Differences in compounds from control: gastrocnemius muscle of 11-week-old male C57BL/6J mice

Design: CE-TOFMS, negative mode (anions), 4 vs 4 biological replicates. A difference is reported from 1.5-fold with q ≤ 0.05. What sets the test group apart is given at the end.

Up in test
- UDP-glucose or UDP-galactose: 3.2×, 4/4 agree
- CMP: 2.1×, 4/4 agree
- CTP: 2×, 4/4 agree
- Phosphoenolpyruvic acid: 1.9×, 4/4 agree
- UMP: 1.9×, 4/4 agree
- CMP-N-acetylneuraminic acid: 1.8×, 4/4 agree
- Ascorbic acid: 1.8×, 4/4 agree
- Uric acid: 1.7×, 4/4 agree
- UDP-N-acetylglucosamine: 1.6×, 4/4 agree
- Ribulose 5-phosphate: 1.6×, 4/4 agree
- GTP: 1.6×, 4/4 agree
- GMP: 1.5×, 4/4 agree

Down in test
- Glucose 6-phosphate: 4.8×, 4/4 agree
- Fructose 6-phosphate: 3.9×, 4/4 agree
- Pantothenic acid: 3.8×, 4/4 agree
- Fructose 1,6-bisphosphate: 3.3×, 4/4 agree
- Glucose 1-phosphate: 2.8×, 4/4 agree
- Dihydroxyacetone phosphate: 2.1×, 4/4 agree
- 2-Hydroxyisobutyric acid: 1.8×, 4/4 agree
- Succinic acid: 1.8×, 4/4 agree
- Glycerol 3-phosphate: 1.7×, 4/4 agree
- Isocitric acid: 1.7×, 4/4 agree
- Isethionic acid: 1.6×, 4/4 agree

The comparison: 7 days hindlimb immobilization vs control. Male C57BL/6J mice had the right hindlimb immobilized in a plaster cast for 7 days, causing disuse atrophy, and their gastrocnemius was compared with that of unrestrained mice. Sugar phosphates, organic acids and nucleotides were measured by capillary electrophoresis mass spectrometry in negative mode.

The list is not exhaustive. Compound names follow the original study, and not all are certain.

Hexose phosphates (glucose 6-phosphate, fructose 6-phosphate, fructose 1,6-bisphosphate, glucose 1-phosphate) fall several-fold, while UDP-glucose rises about threefold. Pyrimidine nucleotides (CMP, CTP, UMP) and UDP-N-acetylglucosamine increase. Sugar phosphates are sensitive to delay before freezing, which adds some uncertainty to their size of change.